U2AF1 – Splicing factor U2AF 35 kDa subunit, Sus scrofa

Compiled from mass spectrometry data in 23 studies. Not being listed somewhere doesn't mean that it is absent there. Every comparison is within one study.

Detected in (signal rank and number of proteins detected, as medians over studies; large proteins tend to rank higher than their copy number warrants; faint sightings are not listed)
* lung  rank 680 of 4600 (1 study)
* proximal colon  rank 620 of 3500 (1 study)
* cecum  rank 710 of 3500 (1 study)
* peripheral blood mononuclear cells  rank 710 of 2800 (1 study)
* airway leukocytes  rank 760 of 2400 (1 study)
* IPEC-J2 cells (Sus scrofa with Salmonella enterica)  rank 700 of 2100 (1 study)
* granulosa cells  rank 1000 of 3700 (2 studies)
* IPEC-J2 cells  rank 830 of 2000 (1 study)
* liver  rank 1100 of 3700 (2 studies, 1000 to 1300)
* lung  rank 1200 of 4200 (2 studies, 1100 to 1400)
* ileum  rank 1100 of 3300 (1 study)
* vocal fold  rank 830 of 1600 (1 study)
* glomerulus  rank 810 of 1400 (1 study)
* pancreas  rank 1700 of 6000 (1 study)
* longissimus dorsi muscle  rank 1600 of 5100 (1 study)
* lung upper lobe  rank 1200 of 2900 (1 study)
* lung lower lobe  rank 1300 of 3200 (1 study)
* stomach fundus  rank 1100 of 2400 (1 study)
* endometrium  rank 1800 of 5100 (1 study)
* breast  rank 1300 of 2200 (1 study)
* right atrium  rank 2000 of 5200 (1 study)
* heart left ventricle  rank 1700 of 3500 (1 study)
* stomach pylorus  rank 1600 of 3000 (1 study)
* duodenum  rank 1700 of 3500 (1 study)
* jejunum  rank 1800 of 3500 (1 study)
* left atrium  rank 2300 of 5200 (1 study)
* kidney  rank 2000 of 3300 (1 study)
* right ventricle  rank 2500 of 5000 (1 study)
* left ventricle  rank 2500 of 5000 (1 study)
* pituitary gland  rank 3100 of 6400 (1 study)
* caudate nucleus  rank 2800 of 5100 (1 study)
* cerebral cortex  rank 3000 of 4600 (1 study)

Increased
* Duchenne muscular dystrophy model (DMD exon 52 deletion) vs wild type — skeletal muscle (tibialis cranialis) of 3.5-month-old pigs — 1.9x (n=3)

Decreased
* 6 months vs 0 months old, large-body Lijiang pigs — longissimus dorsi muscle of large-body Lijiang pigs — 1.8x (n=3)